ZMO0001 – TonB-dependent receptor plug in Zymomonas mobilis

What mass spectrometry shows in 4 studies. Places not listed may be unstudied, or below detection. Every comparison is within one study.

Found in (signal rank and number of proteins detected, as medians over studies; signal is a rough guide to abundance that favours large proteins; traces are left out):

- cultured cells	#900 of 1500 (4 studies, 560 to 1100)

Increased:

- minimal vs rich medium, anaerobic, growth phase — Zymomonas mobilis ZM4 cells grown in minimal medium with glucose vs Zymomonas mobilis ZM4 cells grown in rich medium with glucose — 29× (n=3)
- minimal vs rich medium, anaerobic, stationary phase — Zymomonas mobilis ZM4 cells grown in minimal medium with glucose vs Zymomonas mobilis ZM4 cells grown in rich medium with glucose — 15× (n=3)
- 25% hydrolysate vs minimal medium — Zymomonas mobilis ZM4 cultures grown anaerobically — 1.7× (n=3)
- 0.3 M ethanol vs untreated minimal medium — Zymomonas mobilis ZM4 cultures grown anaerobically — 2× (n=3)
- 0.6 M ethanol vs untreated minimal medium — Zymomonas mobilis ZM4 cultures grown anaerobically — 2.2× (n=3)
- 0.8 M ethanol vs untreated minimal medium — Zymomonas mobilis ZM4 cultures grown anaerobically — 1.5× (n=3)

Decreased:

- 6 h vs first sample during ammonium-limited shift to N2 fixation — anaerobic minimal-medium cultures of Zymomonas mobilis ZM4 grown on glucose — 1.9× (n=3)
- 50% hydrolysate vs minimal medium — Zymomonas mobilis ZM4 cultures grown anaerobically — 25× (n=3)
- 100% hydrolysate vs minimal medium — Zymomonas mobilis ZM4 cultures grown anaerobically — quantified only in Minimal medium (n=3)
- 0.15 M isobutanol vs untreated minimal medium — Zymomonas mobilis ZM4 cultures grown anaerobically — 6.7× (n=4)